Saccharomyces cerevisiae Thioredoxin reductase 2, mitochondrial (TRR2)

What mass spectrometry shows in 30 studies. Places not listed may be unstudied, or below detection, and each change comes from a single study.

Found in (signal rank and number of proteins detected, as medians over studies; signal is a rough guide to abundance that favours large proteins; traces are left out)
- cultured cells: no. 1900 of 3500 (25 studies, middle half 1200 to 2300)

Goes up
- wild-type Saccharomyces cerevisiae cells grown in SCD medium | tunicamycin (4 h) vs untreated | 4.2× (n=4)
- wild-type Saccharomyces cerevisiae cells grown in SCD medium | rpn4 deletion vs wild type, both untreated | 1.8× (n=4)
- wild-type Saccharomyces cerevisiae cells grown in SCD medium | tunicamycin (4 h) vs untreated, in rpn4 deletion cells | 2.3× (n=4)
- Saccharomyces cerevisiae chemostat cultures at dilution rate 0.2 per hour | nitrogen limitation (C/N 30) vs carbon limitation | 1.3× (n=2)
- Saccharomyces cerevisiae chemostat cultures at dilution rate 0.2 per hour | nitrogen limitation (C/N 50) vs carbon limitation | 1.7× (n=2)
- Saccharomyces cerevisiae chemostat cultures at dilution rate 0.2 per hour | nitrogen limitation (C/N 115) vs carbon limitation | 1.8× (n=2)
- clarified lysate of Saccharomyces cerevisiae BY4742 cells from log-phase culture | desiccated and rehydrated soluble fraction vs total lysate | 2.3× (n=3)
- whole-cell homogenate of Saccharomyces cerevisiae (strain SSY122) cells grown in SCD medium | 2 ug/ml tunicamycin (3 h) vs untreated | quantified only in tunicamycin (n=3)
- Saccharomyces cerevisiae cells | ethanol vs glucose as carbon source, wild type | quantified only in WT ethanol (n=4)
- haploid Saccharomyces cerevisiae cells grown in SCD medium | prior heat shock vs no heat shock, 1 h glucose starvation | 1.8× (n=4)

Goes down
- Saccharomyces cerevisiae W303-derived yeast cells | atg13 deletion vs wild type, both under nitrogen starvation | 1.6× (n=3)
- Saccharomyces cerevisiae W303-derived yeast cells | atg13 pho81 double deletion vs wild type, both under nitrogen starvation | 1.6× (n=3)
- whole cells of Saccharomyces cerevisiae strain BY4741 | oleate vs glucose as carbon source | 1.7× (n=4)

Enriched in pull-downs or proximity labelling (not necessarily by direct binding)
- anti-FLAG pull-downs from lysed mitochondria of Saccharomyces cerevisiae | Phb2-FLAG pull-down vs untagged wild-type control, LDS elution | quantified only in Phb2-FLAG (n=3)